# Bace1, Beta-secretase 1 in Rattus norvegicus

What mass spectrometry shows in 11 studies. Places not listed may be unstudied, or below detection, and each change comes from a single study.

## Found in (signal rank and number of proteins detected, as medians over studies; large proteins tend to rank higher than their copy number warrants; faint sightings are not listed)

- hippocampus  #3400 of 8000 (3 studies, 2500 to 4200)
- spinal cord  #3500 of 6000 (2 studies, 2100 to 4900)
- neurointermediate lobe of pituitary  #3900 of 7000 (1 study)
- bone marrow mesenchymal stromal cells  #4800 of 7300 (1 study)
- INS-1E cells  #6300 of 10000 (1 study)

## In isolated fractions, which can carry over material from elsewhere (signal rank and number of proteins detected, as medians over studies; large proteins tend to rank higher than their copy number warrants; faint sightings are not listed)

- brain, synaptic vesicles  #470 of 3200 (1 study)

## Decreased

- thapsigargin 200 nM (16 h) vs untreated — rat INS-1E insulinoma cells — 2.5x (n=2)
- thapsigargin 200 nM (24 h) vs untreated — rat INS-1E insulinoma cells — 2.4x (n=2)

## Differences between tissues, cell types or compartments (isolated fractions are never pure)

- synaptic vesicle fraction vs synaptosome fraction — Rattus norvegicus brain — 12x higher (n=3)